## Homo sapiens NADH dehydrogenase [ubiquinone] 1 alpha subcomplex subunit 1 (NDUFA1)

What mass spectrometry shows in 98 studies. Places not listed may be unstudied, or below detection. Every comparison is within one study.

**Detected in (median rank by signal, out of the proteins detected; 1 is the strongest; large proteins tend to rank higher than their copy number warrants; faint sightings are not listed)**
- jejunum; rank 110 of 160 (1 study)
- left ventricle; rank 1000 of 5600 (4 studies, 970 to 1400)
- right ventricle myocardium; rank 860 of 2600 (1 study)
- left ventricle myocardium; rank 960 of 2700 (1 study)
- left atrium; rank 1500 of 5300 (1 study)
- skeletal muscle; rank 1300 of 2700 (4 studies, 1000 to 2200)
- HepaRG cells; rank 1200 of 2400 (1 study)
- right atrium; rank 1800 of 5200 (2 studies, 1800 to 1900)
- muscle-tendon tissue; rank 1400 of 3000 (1 study)
- organotypic epidermis; rank 2200 of 6700 (1 study)
- skeletal muscle fibers; rank 1300 of 2100 (2 studies, 1200 to 1400)
- kidney cortex; rank 2200 of 6200 (1 study)
- MD55A3 cells; rank 2500 of 7700 (1 study)
- diffuse intrinsic pontine glioma cells; rank 1500 of 2600 (1 study)
- SK-N-BE(2)-C cells; rank 2100 of 4700 (1 study)
- myocardium; rank 1600 of 2800 (1 study)
- heart left ventricle; rank 2300 of 5600 (2 studies, 580 to 4000)
- adrenal gland; rank 2400 of 6300 (1 study)
- skin tumor; rank 2500 of 6500 (1 study)
- cardiac microtissues; rank 1700 of 2800 (1 study)
- hippocampus; rank 2400 of 5300 (1 study)
- CD4+ T cells; rank 2900 of 7700 (1 study)
- perirhinal cortex; rank 2300 of 4900 (1 study)
- Ramos cells; rank 2800 of 6800 (1 study)
- primary hepatocytes; rank 2500 of 5400 (2 studies, 2100 to 2900)
- CA1 region of hippocampus; rank 2700 of 5300 (1 study)
- PANC-1 cells; rank 3300 of 7800 (1 study)
- entorhinal cortex; rank 2700 of 4800 (1 study)
- peripheral blood leukemia cells; rank 2900 of 5500 (1 study)
- C3A cells; rank 2300 of 3400 (1 study)
- peripheral blood AML blasts; rank 3000 of 5500 (1 study)
- HEK293T cells; rank 3700 of 8000 (4 studies, 850 to 5600)
- KM12 cells; rank 3400 of 6700 (1 study)
- liver; rank 3100 of 5100 (7 studies, 1900 to 4600)
- MCF-7 cells; rank 3700 of 7200 (3 studies, 2100 to 5300)
- HEK293 cells; rank 3900 of 7600 (4 studies, 1300 to 4400)
- A549 cells; rank 4000 of 7200 (3 studies, 3200 to 4500)
- intestinal organoid monolayers (Homo sapiens with microbial community); rank 3700 of 6300 (1 study)
- induced hepatocytes; rank 3600 of 5900 (1 study)
- HepG2 cells; rank 4300 of 8200 (3 studies, 2200 to 4900)
- A375 cells; rank 3900 of 6700 (2 studies, 3400 to 4300)
- prefrontal cortex; rank 4400 of 8500 (1 study)
- RKO cells; rank 4100 of 7300 (1 study)
- iPSC-derived neurons; rank 4100 of 7600 (2 studies, 2600 to 5700)
- skin organoid epidermis; rank 4100 of 7100 (1 study)
- MV4-11 cells; rank 4400 of 8100 (2 studies, 4100 to 4700)
- microglia; rank 4200 of 7200 (1 study)
- hippocampal graft (Homo sapiens with Mus musculus); rank 4300 of 7600 (1 study)
- cultured adipocytes; rank 3900 of 6000 (1 study)
- MCF10A cells; rank 4700 of 8300 (2 studies, 4500 to 4800)
- ovarian tumor; rank 5000 of 8900 (1 study)
- iPSC-derived astrocytes; rank 4300 of 6800 (2 studies)
- LS180 cells; rank 5500 of 11000 (1 study)
- mesenchymal stem cells; rank 4400 of 6800 (1 study)
- colon organoids; rank 4600 of 7500 (1 study)
- pericytes (Homo sapiens with Human immunodeficiency virus 1 with Severe acute respiratory syndrome coronavirus 2); rank 4400 of 6500 (1 study)
- HT-29 cells; rank 5400 of 9400 (2 studies, 5200 to 5600)
- SK-MEL-28 cells; rank 5800 of 11000 (1 study)
- DLD-1 cells; rank 5400 of 8900 (3 studies, 3600 to 6100)
- medulloblastoma; rank 5700 of 8200 (1 study)
- iPSC-derived macrophages; rank 6000 of 9100 (1 study)
- medulloblastoma tumor; rank 5800 of 8300 (1 study)
- colorectal tumor; rank 6800 of 10000 (1 study)
- Huh7 cells; rank 7300 of 11000 (1 study)

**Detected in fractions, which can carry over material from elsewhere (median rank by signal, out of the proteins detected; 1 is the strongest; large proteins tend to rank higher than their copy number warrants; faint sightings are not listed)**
- HCT116 cells, mitochondria; rank 620 of 2700 (1 study)
- K562 cells, mitochondria; rank 790 of 3100 (1 study)
- angular gyrus, sarkosyl-insoluble fraction; rank 2100 of 7500 (1 study)

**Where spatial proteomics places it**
- mitochondrion; SGBS adipocytes

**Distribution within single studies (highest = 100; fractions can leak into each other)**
- stromal vascular fraction 100, white adipose tissue 42
- HepG2 cells 100, HuH-1 cells 49, PLC/PRF/5 cells 47, HuH-6 cells 39, down to SNU-182 cells 13
- HepG2 cells 100, HuH-1 cells 49, PLC/PRF/5 cells 47, Huh-6 cells 39, down to SNU-182 cells 13

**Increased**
- serum starvation (0.01% FBS, 1 day) vs complete medium — proliferative early-passage human IMR90 lung fibroblasts — 1.6-fold (n=3)
- tamoxifen-resistant (TAMR) vs parental, both serum-starved and unstimulated — human MCF7 breast cancer cells — 1.6-fold (n=3)
- SW620 vs SW480 cells — human SW620 colorectal adenocarcinoma cells vs human SW480 colorectal adenocarcinoma cells — 1.4-fold (n=3)
- temozolomide for 6 days vs untreated — human U251 glioblastoma cells under continuous temozolomide treatment — 2.2-fold (n=5)
- temozolomide for 10 days vs untreated — human U251 glioblastoma cells under continuous temozolomide treatment — 1.5-fold (n=5)

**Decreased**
- PeS-9 (4 µM, 48 h) vs DMSO vehicle — human 22Rv1 prostate cancer cells — 1.5-fold (n=3)
- riboflavin-deficient vs 1 µM riboflavin medium, 144 h — human A375 melanoma cells — 1.6-fold (n=5)
- adrenocortical tumour vs normal adrenal tissue — adrenal gland tissue from children — 1.6-fold (n=32)
- EBV infection (2 days) vs uninfected — primary B cells isolated from human peripheral blood and cultured — 1.4-fold (n=3)
- FGF4 (24 h) vs control — human MCF-7 breast cancer cells — 1.5-fold (n=3)
- DOT1L inhibitor plus EZH2 inhibitor vs DMSO — human OCI-Ly18 diffuse large B cell lymphoma cells — 2-fold (n=4)
- 10 µM TBBPS vs DMSO (4 days) — in vitro differentiated human SGBS adipocytes — 2.5-fold (n=4)
- 10 µM TCBPS vs DMSO (4 days) — in vitro differentiated human SGBS adipocytes — 2.3-fold (n=4)
- 10 µM TCBPA vs DMSO (8 days) — in vitro differentiated human SGBS adipocytes — 2.4-fold (n=4)

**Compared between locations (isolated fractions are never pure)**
- density fraction 4 (endo-lysosomal-enriched EVs) vs fraction 1 (plasma membrane-enriched EVs) — extracellular vesicles isolated by density gradient from postmortem brain tissue of individuals with Alzheimer's disease — 1.6-fold higher (n=8)
- density fraction 7 (mitochondria-enriched EVs) vs fraction 4 (endo-lysosomal-enriched EVs) — extracellular vesicles isolated by density gradient from postmortem brain tissue of individuals with Alzheimer's disease — 8.5-fold higher (n=8)
- density fraction 8 vs fraction 1 — extracellular vesicles isolated by density gradient from postmortem brain tissue of individuals with Alzheimer's disease — 16-fold higher (n=5)
- HepG2 cells vs PH5CH hepatocytes — Homo sapiens — quantified only in HepG2 (n=3)
- whole adipose tissue vs stromal vascular fraction — Homo sapiens — 2.3-fold lower (n=7)